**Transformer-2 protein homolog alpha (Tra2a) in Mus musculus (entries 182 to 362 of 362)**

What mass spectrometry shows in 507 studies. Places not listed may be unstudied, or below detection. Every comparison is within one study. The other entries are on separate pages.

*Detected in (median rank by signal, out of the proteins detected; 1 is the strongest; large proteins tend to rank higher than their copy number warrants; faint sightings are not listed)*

  olfactory bulb [rank 2300 of 3600 (3 studies, 1400 to 3000)]
  frontal cortex [rank 2800 of 5400 (2 studies, 2400 to 3300)]
  pericytes [rank 2700 of 5000 (1 study)]
  glomeruli [rank 3800 of 9700 (1 study)]
  cortico-hippocampal neurons [rank 2400 of 4000 (1 study)]
  kidney [rank 3000 of 5800 (12 studies, middle half 2800 to 3500)]
  liver sinusoidal endothelial cells [rank 3200 of 6500 (1 study)]
  primary hepatocytes [rank 2800 of 4900 (2 studies, 2700 to 2900)]
  spinal cord neural stem cells [rank 2900 of 5400 (1 study)]
  alveolar macrophages [rank 2500 of 4000 (1 study)]
  brain [rank 3100 of 6000 (26 studies, middle half 2000 to 3500)]
  LLC cells [rank 3000 of 5500 (1 study)]
  brainstem [rank 2800 of 5000 (2 studies, 2000 to 3700)]
  colon [rank 3800 of 8800 (3 studies, 3000 to 3900)]
  N9 microglia [rank 3200 of 6300 (1 study)]
  brown adipose tissue [rank 3100 of 6000 (4 studies, 2700 to 4500)]
  T-cell blasts [rank 2600 of 4100 (1 study)]
  kidney glomerulus [rank 3800 of 8800 (1 study)]
  Pfa1 cells [rank 2600 of 4100 (1 study)]
  thalamus [rank 3900 of 8800 (1 study)]
  glomerular endothelial cells [rank 2700 of 4000 (1 study)]
  striatum [rank 3300 of 6100 (6 studies, 2900 to 4000)]
  sublingual gland [rank 2700 of 3900 (1 study)]
  colon (Mus musculus with Citrobacter rodentium) [rank 3000 of 4700 (1 study)]
  liver [rank 3300 of 5900 (36 studies, middle half 2800 to 3800)]
  visceral adipose tissue [rank 3500 of 6300 (2 studies, 1900 to 5100)]
  lung adenocarcinoma cells [rank 3300 of 5500 (1 study)]
  epididymal white adipose tissue [rank 3600 of 6700 (2 studies, 3200 to 4100)]
  midbrain [rank 3200 of 5100 (1 study)]
  ileum [rank 3500 of 6100 (1 study)]
  Th17 cells [rank 3500 of 6000 (1 study)]
  subcutaneous adipose tissue [rank 3500 of 6200 (2 studies, 2100 to 5000)]
  cortex [rank 2900 of 4200 (1 study)]
  sciatic nerve [rank 3800 of 7100 (2 studies, 3300 to 4400)]
  embryonic cerebral cortex [rank 3600 of 6200 (2 studies)]
  aorta [rank 3200 of 4800 (1 study)]
  preosteoclasts [rank 3500 of 5600 (1 study)]
  prefrontal cortex [rank 3800 of 6300 (2 studies, 3200 to 4300)]
  mast cells [rank 3900 of 6600 (1 study)]
  colon epithelium (Mus musculus with Citrobacter rodentium) [rank 3900 of 6300 (1 study)]
  heart left ventricle [rank 3600 of 5100 (1 study)]
  gonadal white adipocytes [rank 4400 of 7600 (1 study)]
  B16-F10 cells [rank 4300 of 7400 (1 study)]
  cortical astrocytes [rank 4100 of 6500 (1 study)]
  distal colon [rank 3900 of 6000 (1 study)]
  small intestine [rank 4200 of 6900 (1 study)]
  E0771 cells [rank 4000 of 6000 (1 study)]
  large intestine [rank 4500 of 7300 (1 study)]
  gonadal adipose tissue [rank 4300 of 6400 (1 study)]
  proximal colon [rank 4200 of 5900 (1 study)]

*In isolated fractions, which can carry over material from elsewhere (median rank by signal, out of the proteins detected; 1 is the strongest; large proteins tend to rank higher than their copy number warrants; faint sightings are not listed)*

  brain, nucleus [rank 200 of 3100 (1 study)]
  pachytene/diplotene/diakinesis spermatocytes, chromatin [rank 180 of 2000 (1 study)]
  iKras PDAC cells, RNA-bound proteins (OOPS interface) [rank 210 of 2200 (1 study)]
  forebrain excitatory neurons, nucleus [rank 220 of 2100 (1 study)]
  pluripotent stem cells, chromatin [rank 440 of 5600 (1 study)]
  leptotene/zygotene spermatocytes, chromatin [rank 300 of 1700 (1 study)]
  liver, nucleus [rank 400 of 2800 (1 study)]
  embryonic stem cells, chromatin [rank 500 of 3500 (5 studies, 140 to 720)]
  early differentiated embryonic stem cells, chromatin [rank 640 of 4200 (1 study)]
  embryonic fibroblasts, chromatin gradient fraction 4 [rank 480 of 1900 (1 study)]
  embryonic fibroblasts, chromatin gradient fraction 2 [rank 500 of 1900 (1 study)]
  hepatic stellate cells, membranes [rank 740 of 3900 (1 study)]
  C2C12 cells, nucleus [rank 970 of 5800 (1 study)]
  epiblast stem cells, chromatin [rank 850 of 4000 (1 study)]
  retina, membranes [rank 890 of 4200 (1 study)]
  embryonic stem cells, nuclear extract [rank 790 of 3200 (2 studies, 730 to 860)]
  stem cells, chromatin [rank 910 of 4300 (1 study)]
  mesothelial cells, membranes [rank 1200 of 6000 (1 study)]
  embryonic stem cells, nucleus [rank 980 of 4200 (3 studies, 740 to 1200)]
  retina outer nuclear layer, outer nuclear layer [rank 890 of 3200 (1 study)]
  bone marrow neutrophils, neutrophil extracellular traps [rank 1100 of 4600 (1 study)]
  bone marrow, cytoplasm [rank 1800 of 7300 (1 study)]
  kidney, nuclear extract [rank 1800 of 7200 (1 study)]
  small intestinal epithelial cells, membranes [rank 1800 of 6400 (1 study)]
  bone marrow, membranes [rank 2100 of 8500 (1 study)]

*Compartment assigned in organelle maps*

  nucleus, non-chromatin [E14TG2a cells]
  nucleus [RAW264.7 cells]

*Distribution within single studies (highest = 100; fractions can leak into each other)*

  blastocyst 100, morula 51, 8-cell embryo 28, MII oocytes 12, down to late 2-cell embryo 9
  brain nucleus 100, liver nucleus 61, brain pericentric heterochromatin 9, liver pericentric heterochromatin 7
  microglia 100, BV-2 cells 57, cultured microglia 39
  bone marrow 100, spleen 89, brain 88, liver 75, down to skeletal muscle 33
  paw skin 100, dorsal root ganglion 80, dorsal spinal cord 48, sciatic nerve 28
  fractions of neural stem cells: nucleus 100, cytosol 29, whole 23
  cerebellum 100, olfactory bulb 91, frontal cortex 70, tectum 66, down to striatum 45
  fractions of 4T1 cells: small extracellular vesicles 100, 2800 g pellet 37, large extracellular vesicles 37, blebbisomes 24

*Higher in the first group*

  8-cell embryo vs 4-cell embryo — mouse oocytes and preimplantation embryos — 2.6x (n=3)
  blastocyst vs full-grown oocyte — blastocysts from C57BL/6J female x PWK/PhJ male mice, cultured in vitro from 8-cell embryos vs full-grown oocytes of C57BL/6J female mice — quantified only in Blastocyst (n=2)
  CD3/CD28 stimulation for 48 h vs not stimulated, Foxk1 knockout — CD8+ T cells from wild-type mice — 1.7x (n=4)
  day 3 vs day 0 of reprogramming, wild-type — mouse embryonic fibroblasts and early iPSC colonies during reprogramming with Yamanaka factors — 1.8x (n=3)
  transfected Kdo2-lipid A (1 ng/mL, 24 h) vs untreated — immortalized bone-marrow-derived macrophages from mice — 1.6x (n=3)
  LPS (6 h) vs untreated — immortalized mouse macrophages (wild type) — 1.5x (n=3)
  LPS (24 h) vs untreated, in MARCKS knockout cells — immortalized mouse macrophages with CRISPR MARCKS knockout — 1.5x (n=3)
  IgE and IL-33 vs untreated — cultured primary mouse mast cells — 2.1x (n=4)
  IL-4 and IL-33 vs untreated — cultured primary mouse mast cells — 2.1x (n=4)
  IgE, IL-4 and IL-33 vs untreated — cultured primary mouse mast cells — 2.4x (n=4)
  osmotic stress (sucrose 450 mosm/L, 24 h) vs control medium, both mock transfected — mouse embryonic fibroblast (MEF) cells — 2.8x (n=5)
  morula vs 8-cell embryo — mouse oocytes and preimplantation embryos — 1.7x (n=3)
  24 h 2D culture of primary hepatocytes vs whole liver — primary hepatocytes isolated from liver of adult male C57BL/6NTac mice and 2D-cultured vs liver of adult male C57BL/6NTac mice — quantified only in Cultured 24 h (n=8)
  Pkp2 conditional knockout vs control — right ventricle of mice — 1.8x (n=5)
  early pachytene vs zygotene spermatocytes — sorted male germ cells from mouse testis — 2x (n=3)
  activated (CD11a-positive) vs control (CD11a-negative) CD4+ T cells, in P2rx7 knockout mice — flow-sorted splenic CD4+ T cells from Plasmodium chabaudi-infected mice at day 6 of infection — 1.5x (n=3)

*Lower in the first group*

  L-carnitine vs none, both under mTOR inhibitor for 5 days — single pre-implantation mouse embryos — 1.5x (n=4)
  Compound 27 Elovl1 inhibitor (7 days) vs vehicle — membrane fraction of bone marrow cells from INR leukemic mice co-cultured with bone marrow endothelial cells — 2.8x (n=3)
  4 weeks vs 1 week of age — brain of C57BL/6J mice — 1.5x (n=9)
  50 nM rapamycin (40 h) vs DMSO in Ctu1 knockout cells — mouse EPP2 pancreatic cancer cells with doxycycline-induced Cas9 — 1.7x (n=5)
  differentiated enterocyte-like state (Wnt inhibition with IWP-2) vs crypt-like state (Wnt stimulation with CHIR99021) — mini-gut organoids grown from mouse Lgr5+ intestinal stem cells in Matrigel — 1.6x (n=3)
  differentiated (Wnt inhibition, IWP-2) vs crypt-like (Wnt stimulation, CHIR99021) — mini-gut organoids grown in Matrigel from mouse Lgr5+ intestinal stem cells — 1.7x (n=3)
  4 weeks vs 1 week of age — kidney of C57BL/6J mice — 1.6x (n=10)
  32 °C vs 37 °C, both in 350 mOsm/l medium — quiescent primary lung fibroblasts from mice, grown to confluence in culture — 1.4x (n=2)
  tirapazamine-resistant subline (kept in 5 µM tirapazamine) vs parental line — mouse MH22a hepatoma cells — 1.4x (n=3)
  postnatal day 5 vs day 2 — oocytes isolated from mouse ovaries — 1.8x (n=6)
  postnatal day 10 vs day 5 — oocytes isolated from mouse ovaries — 1.5x (n=6)
  postnatal day 15 vs day 10 — oocytes isolated from mouse ovaries — 2.6x (n=6)
  beta-cell Vps41 knockout vs floxed control — pancreatic islets of female mice — 1.6x (n=3)
  zygotene vs leptotene spermatocytes — sorted male germ cells from mouse testis — 2.9x (n=3)

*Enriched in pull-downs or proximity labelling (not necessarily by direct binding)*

  UV cross-linked vs non-cross-linked, wild type — RNA-bound peptides from brain cells of 12-week-old wild-type and R6/2 Huntington's disease model mice — quantified only in WT UV (n=5)
  UV cross-linked vs non-cross-linked, R6/2 model — RNA-bound peptides from brain cells of 12-week-old wild-type and R6/2 Huntington's disease model mice — quantified only in HD UV (n=5)
  IRSp53-GFP pull-down vs GFP alone, both untreated — anti-GFP pull-downs from mouse CAD cells — quantified only in IRSp53 untreated (n=5)
  FUS pull-down vs control pull-down — affinity pull-downs from cultured mouse cells — 7.5x (n=4)
  anti-GR pull-down vs IgG pull-down, in wild-type cells — anti-GR ChIP pull-downs from mouse embryonic fibroblasts — 2.4x (n=3)
  EdU pulse-chase (2 h) vs DMSO control with 2 h chase — streptavidin pull-downs of EdU-labelled DNA-bound proteins from murine polyomavirus-infected C57 mouse embryonic fibroblasts — quantified only in Chase EdU (n=5)
  Mta2-GFP pull-down vs untagged control pull-down, both after Mbd3 deletion — anti-GFP pull-downs from nuclear extracts of mouse E14 embryonic stem cells — 2.2x (n=3, technical repeats)
  FLAG-Eif4a2 isoform 1 pull-down vs empty FLAG vector — anti-FLAG pull-downs from Eif4a2-knockout mouse embryonic stem cells — quantified only in Eif4a2 iso1 (n=3)
  TRF2 ChIP vs IgG ChIP — ChIP pull-downs of crosslinked chromatin from mouse R1E embryonic stem cells — 2.3x (n=4)
  KLF5 antibody pull-down vs IgG control — anti-KLF5 and control IgG immunoprecipitations from mouse E14 embryonic stem cells — 3x (n=3)
  TRF2 ChIP vs IgG ChIP — ChIP pull-downs of crosslinked chromatin from mouse liver — quantified only in TRF2 ChIP (n=4)
  pSer2-RNAPII pull-down vs IgG control — anti-pSer2-RNAPII immunoprecipitates from mouse embryonic fibroblasts vs anti-IgG control immunoprecipitates from mouse embryonic fibroblasts — quantified only in pSer2-RNAPII IP (n=3)
  anti-ARGLU1 pull-down vs IgG, both vehicle-treated — RIME antibody pull-downs from mouse Neuro-2a cells — 19x (n=2)
  wild-type SFPQ pull-down vs empty vector — co-immunoprecipitations from mouse N2A cells expressing HA-tagged human SFPQ variants or empty vector — 3.4x (n=4)
  altSFPQ pull-down vs empty vector — co-immunoprecipitations from mouse N2A cells expressing HA-tagged human SFPQ variants or empty vector — 2.8x (n=4)
  NLS-truncated SFPQ pull-down vs empty vector — co-immunoprecipitations from mouse N2A cells expressing HA-tagged human SFPQ variants or empty vector — 2.3x (n=4)
  wild-type SFPQ pull-down vs empty vector, both under oxidative stress — co-immunoprecipitations from mouse N2A cells expressing HA-tagged human SFPQ variants or empty vector — 2.1x (n=4)
  p3xFlag-HMGB1 pull-down vs non-tagged HMGB1 control, both LPS-treated — anti-FLAG pull-downs from culture supernatant of mouse SIM-A9 microglial cells with doxycycline-induced HMGB1 expression — 2.5x (n=3)
  KLF5 antibody pull-down vs IgG control — anti-KLF5 and control IgG immunoprecipitations from mouse trophoblast stem cells — 15x (n=3)

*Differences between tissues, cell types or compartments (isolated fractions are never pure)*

  pericentric heterochromatin vs whole nuclei, brain — Mus musculus brain — 10x lower (n=3)
  brain capillary fraction vs whole brain lysate — Mus musculus — 1.6x higher (n=4)
  isolated brain endothelial cells vs full brain tissue — Mus musculus — 3.3x higher (n=4)
  GFP-positive interneurons vs GFP-negative cells, both from sham mice — Mus musculus — 3.1x higher (n=6)
  GFP-positive interneurons vs GFP-negative cells, both sham — Mus musculus — 1.8x higher (n=6)
  dentate gyrus granule cells vs CA pyramidal cells — Mus musculus — 1.9x higher (n=2)
  dorsal spinal cord vs dorsal root ganglia — Mus musculus — 1.5x lower (n=6)
  kidney vs liver, ZT4 — Mus musculus nuclear extract — 1.7x higher (n=3)
  pericentric heterochromatin vs whole nuclei, liver — Mus musculus liver — 7.7x lower (n=3)
  nucleus vs whole cell input — mouse neural stem cells — 4.3x higher (n=4)
  nucleus vs cytosol — mouse neural stem cells — 3.6x higher (n=4)
  outer nuclear layer vs photoreceptor segments, in control mice — Mus musculus — 6.6x higher (n=6)

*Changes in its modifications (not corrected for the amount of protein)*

  S14 phosphorylation (Q6PFR5): JAK2 V617F vs wild-type JAK2, both untreated — mouse Ba/F3 pro-B cells expressing JAK2 — 3.2x higher (n=4)
  S14 phosphorylation (Q6PFR5): EPO vs untreated, wild-type JAK2 — mouse Ba/F3 pro-B cells expressing JAK2 — 3.1x higher (n=4)
  S14 phosphorylation (Q6PFR5): day 3 vs day 1 after plating, Erk1 R84H — mouse NIH3T3 cell clones stably expressing human Erk1 — 2.8x higher (n=3)
  S14 phosphorylation (Q6PFR5): BVD-523 vs no inhibitor, wild-type Erk1, day 3 — mouse NIH3T3 cell clones stably expressing human Erk1 — 3.1x higher (n=3)
  S14 phosphorylation (Q6PFR5): BVD-523 vs no inhibitor, Erk1 R84S, day 3 — mouse NIH3T3 cell clones stably expressing human Erk1 — 2.2x higher (n=3)
  S16 and/or S18 phosphorylation (Q6PFR5): Ybx1 shRNA knockdown vs non-targeting shRNA — mouse Ba/F3 pro-B cells expressing JAK2 V617F — quantified only in Ybx1 knockdown (n=4)
  S18 phosphorylation (Q6PFR5): BVD-523 vs no inhibitor, wild-type Erk1, day 3 — mouse NIH3T3 cell clones stably expressing human Erk1 — 6.1x higher (n=3)
  S2 phosphorylation (Q6PFR5): JAK2 V617F vs wild-type JAK2, both untreated — mouse Ba/F3 pro-B cells expressing JAK2 — 2.2x higher (n=4)
  S2 phosphorylation (Q6PFR5): EPO vs untreated, wild-type JAK2 — mouse Ba/F3 pro-B cells expressing JAK2 — 2.6x higher (n=4)
  S2 phosphorylation (Q6PFR5): quizartinib (24 h) vs untreated — mouse Ba/F3 cells expressing FLT3-ITD with the insertion in the juxtamembrane domain — 1.6x higher (n=4)
  S2 phosphorylation (Q6PFR5): HBSS starvation (1 h) vs fed DMEM, in ULK1-re-expressing cells — ULK1/ULK2 double knockout mouse embryonic fibroblasts — 3.1x lower (n=5)
  S2 phosphorylation (Q6PFR5): low dose SKF vs vehicle — striatum of mice — quantified only in vehicle (n=4)
  S20 phosphorylation (Q6PFR5): pilocarpine-induced status epilepticus vs mock treatment, both 4 h after, diazepam given to both — hippocampus of adult male C57BL/6N mice — 2.1x higher (n=4)
  S20 phosphorylation (Q6PFR5): pilocarpine-induced status epilepticus vs mock treatment, both 24 h after, diazepam given to both — hippocampus of adult male C57BL/6N mice — 1.3x higher (n=4)
  S237 phosphorylation (Q6PFR5): BCNU and auranofin (2 h) vs untreated, both without insulin — 3T3-L1 adipocytes differentiated in culture from fibroblasts — 2.3x higher (n=4)
  S237 phosphorylation (Q6PFR5): insulin stimulation vs no insulin, both untreated — 3T3-L1 adipocytes differentiated in culture from fibroblasts — 5x higher (n=4)
  S237 phosphorylation (Q6PFR5): insulin (100 nM, 10 min) vs no insulin, in control cells — mouse 3T3-L1 adipocytes differentiated in culture — 5.8x higher (n=6)
  S237 phosphorylation (Q6PFR5): insulin (100 nM, 10 min) vs no insulin, in dexamethasone-treated cells — mouse 3T3-L1 adipocytes differentiated in culture — 6.7x higher (n=4)
  S237 phosphorylation (Q6PFR5): insulin (100 nM, 10 min) vs no insulin, in TNF-treated cells — mouse 3T3-L1 adipocytes differentiated in culture — 3.3x higher (n=4)
  S237 phosphorylation (Q6PFR5): insulin (100 nM, 10 min) vs no insulin, in MPQ-treated cells — mouse 3T3-L1 adipocytes differentiated in culture — 4.2x higher (n=4); this study has 2 more such comparisons
  S237 phosphorylation (Q6PFR5): pilocarpine-induced status epilepticus vs mock treatment, both 4 h after, diazepam given to both — hippocampus of adult male C57BL/6N mice — 2.2x higher (n=4)
  S259 phosphorylation (Q6PFR5): MEK inhibitor vs DMSO — mouse Ba/F3 pro-B cells expressing JAK2 V617F — 2.1x higher (n=4)
  S275 phosphorylation (Q6PFR5): Ybx1 shRNA knockdown vs non-targeting shRNA — mouse Ba/F3 pro-B cells expressing JAK2 V617F — 1.8x higher (n=4)
  S64 phosphorylation (Q6PFR5): TrkC D240A;D242A knock-in vs wild type — cortex of 4-6 week-old mice — 1.6x lower (n=4)
  S82 phosphorylation (Q6PFR5): 450 mOsm/l medium vs 350 mOsm/l control, both at 37 °C — quiescent primary lung fibroblasts from mice, grown to confluence in culture — 1.4x lower (n=2)
  S82 and/or S84 phosphorylation (Q6PFR5): Ybx1 shRNA knockdown vs non-targeting shRNA — mouse Ba/F3 pro-B cells expressing JAK2 V617F — 1.5x higher (n=4)
  S94 and/or S96 and/or S98 phosphorylation (Q6PFR5): ErbB2 knock-in with ERRα knockout vs wild type — hearts of 15-week-old male FVB mice — 3.3x lower (n=5)
  S96 phosphorylation (Q6PFR5): JAK2 V617F vs wild-type JAK2, both untreated — mouse Ba/F3 pro-B cells expressing JAK2 — 1.9x lower (n=4)
  S98 phosphorylation (Q6PFR5): JAK2 V617F vs wild-type JAK2, both untreated — mouse Ba/F3 pro-B cells expressing JAK2 — 2.1x lower (n=4)
  S98 phosphorylation (Q6PFR5): MEK inhibitor vs DMSO — mouse Ba/F3 pro-B cells expressing JAK2 V617F — 1.8x higher (n=4)
  S98 phosphorylation (Q6PFR5): pilocarpine-induced status epilepticus vs mock treatment, both 24 h after, diazepam given to both — hippocampus of adult male C57BL/6N mice — 3.3x higher (n=4)
  T22 phosphorylation (Q6PFR5): ruxolitinib and EPO vs EPO alone, wild-type JAK2 — mouse Ba/F3 pro-B cells expressing JAK2 — 2.5x lower (n=4)
  T24 phosphorylation (Q6PFR5): 1 h of epiblast-like cell induction vs untreated — mouse embryonic stem cells (E14TG2a) differentiated towards epiblast-like cells — 2.9x higher (n=4)
  T24 phosphorylation (Q6PFR5): 6 h of epiblast-like cell induction vs untreated — mouse embryonic stem cells (E14TG2a) differentiated towards epiblast-like cells — 3.3x higher (n=4)
  T86 phosphorylation (Q6PFR5): Ybx1 shRNA knockdown vs non-targeting shRNA — mouse Ba/F3 pro-B cells expressing JAK2 V617F — 1.8x higher (n=4)